**Glycine max LOC100814183 acetylglutamate kinase [I1K925]**

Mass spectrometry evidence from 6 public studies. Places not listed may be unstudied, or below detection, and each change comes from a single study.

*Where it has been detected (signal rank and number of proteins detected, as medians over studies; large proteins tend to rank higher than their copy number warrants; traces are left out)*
  leaf — rank 1000 of 4500 (2 studies, 850 to 1200)
  root — rank 1600 of 5500 (1 study)
  alternative protein food — rank 1500 of 4300 (1 study)
  radicle — rank 1600 of 3100 (1 study)
  seed — rank 2100 of 3500 (1 study)